## BT_1373 Ferritin, Bacteroides thetaiotaomicron [Q8A801]

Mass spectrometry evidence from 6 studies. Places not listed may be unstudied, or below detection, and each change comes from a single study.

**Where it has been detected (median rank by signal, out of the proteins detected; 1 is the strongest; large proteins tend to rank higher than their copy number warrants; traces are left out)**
- cultured cells (Bacteroides thetaiotaomicron with Agathobacter rectalis): #11 of 2000 (1 study)
- cultured cells: #15 of 1900 (4 studies, 13 to 45)

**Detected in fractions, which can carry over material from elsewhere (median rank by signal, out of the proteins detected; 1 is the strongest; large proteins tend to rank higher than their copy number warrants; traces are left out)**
- cultured cells, membranes: #210 of 3200 (1 study)

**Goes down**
- outer membrane vesicles from cultures of Bacteroides thetaiotaomicron VPI-5482; glucose-6-phosphate dehydrogenase (BT1221) deletion vs wild type: 1.5-fold (n=5)